# AHA11 ATPase 11, plasma membrane-type, Arabidopsis thaliana

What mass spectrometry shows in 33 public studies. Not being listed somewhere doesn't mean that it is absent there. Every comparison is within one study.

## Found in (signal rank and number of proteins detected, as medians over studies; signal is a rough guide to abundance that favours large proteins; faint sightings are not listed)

leaf	no. 920 of 3100 (5 studies, 580 to 2200)
seedling (Arabidopsis thaliana with Actinacidiphila cocklensis)	no. 970 of 2400 (1 study)
seedling (Arabidopsis thaliana with Actinacidiphila bryophytorum)	no. 970 of 2400 (1 study)
seedling	no. 1400 of 4300 (9 studies, middle half 1300 to 2300)
seed	no. 2000 of 7800 (1 study)
embryo	no. 990 of 1900 (1 study)
leaf epidermis	no. 1500 of 3700 (1 study)
rosette	no. 1800 of 4600 (2 studies, 1500 to 2100)
shoot	no. 1900 of 4400 (5 studies, 560 to 3000)
leaf epidermis (Arabidopsis thaliana with Fusarium graminearum)	no. 1900 of 3600 (1 study)
root	no. 3000 of 5700 (6 studies, 230 to 5100)
whole plant	no. 4300 of 6300 (3 studies, 1100 to 5000)

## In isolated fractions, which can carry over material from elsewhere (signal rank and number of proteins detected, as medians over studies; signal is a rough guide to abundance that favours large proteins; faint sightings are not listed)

root, plasma membrane	no. 83 of 4800 (1 study)
inflorescence, nuclei-enriched extract	no. 140 of 3200 (1 study)
leaf, membranes	no. 340 of 2000 (2 studies, 240 to 450)
leaf nuclei, nuclear extract	no. 340 of 1600 (1 study)
seed, polysomes	no. 1300 of 5300 (1 study)

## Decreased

gnat7 knockout vs wild type, in rosette leaves of 7-week-old Arabidopsis thaliana Col-0 plants grown in short days: 1.8x (n=4)
imbibed (48 h) vs freshly harvested seeds, polysomal fraction, in seeds of Arabidopsis thaliana accession Col-0: 3.6x (n=3)
proUBQ10::sfGFP-MfnG (OMY-producing) vs wild type, in shoots of 14-day-old Arabidopsis thaliana seedlings grown on MS Gelzan plates: 1.9x (n=3)
nitrogen starvation vs control with nitrogen, in atg7 knockout, in Arabidopsis thaliana plants: 2x (n=4)